# SPBP8B7.15c, Uncharacterized RING finger protein P8B7.15c in Schizosaccharomyces pombe

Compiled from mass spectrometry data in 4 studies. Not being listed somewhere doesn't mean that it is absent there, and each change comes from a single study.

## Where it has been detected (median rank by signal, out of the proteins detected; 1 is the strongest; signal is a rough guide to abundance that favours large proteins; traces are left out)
* cultured cells | #1700 of 3000 (2 studies, 1100 to 2200)

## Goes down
* phosphate-free medium for 4 h vs before starvation, in Schizosaccharomyces pombe whole-cell lysates: 1.7-fold
* phosphate-free medium for 8 h vs before starvation, in Schizosaccharomyces pombe whole-cell lysates: 2.3-fold
* phosphate-free medium for 12 h vs before starvation, in Schizosaccharomyces pombe whole-cell lysates: 2.6-fold
* phosphate-free medium for 24 h vs before starvation, in Schizosaccharomyces pombe whole-cell lysates: 2.4-fold
* phosphate starvation for 12 h vs phosphate-replete medium, in culture medium of Schizosaccharomyces pombe cells grown in defined synthetic medium for 12 h: 1.6-fold (n=3)